**Bos taurus Calponin-3 (CNN3) [Q32L92]**

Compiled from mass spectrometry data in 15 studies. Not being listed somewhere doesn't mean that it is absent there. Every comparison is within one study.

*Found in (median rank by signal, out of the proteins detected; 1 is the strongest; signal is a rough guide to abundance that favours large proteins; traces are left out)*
* soft palate epithelial cells (Bos taurus with Foot-and-mouth disease virus)	#120 of 2400 (1 study)
* myoblasts	#230 of 4800 (1 study)
* oocytes	#140 of 560 (1 study)
* granulosa cells	#510 of 4100 (1 study)
* kidney	#660 of 5200 (1 study)
* MDBK cells	#680 of 3100 (1 study)
* MDBK cells (Bos taurus with Caprine alphaherpesvirus 1)	#720 of 3100 (1 study)
* anterior pituitary	#780 of 3800 (1 study)
* arcuate nucleus	#950 of 4300 (1 study)
* corpus luteum	#780 of 1700 (1 study)
* rumen epithelium	#1100 of 3000 (1 study)
* testis	#1300 of 4400 (1 study)
* embryo	#1100 of 1700 (1 study)
* submandibular gland	#1700 of 3100 (1 study)

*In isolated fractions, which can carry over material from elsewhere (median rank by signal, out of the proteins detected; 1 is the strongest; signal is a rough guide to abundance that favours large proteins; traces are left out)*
* uterine fluid, extracellular vesicles	#270 of 2100 (1 study)
* oviduct, decellularized extracellular matrix	#730 of 2500 (1 study)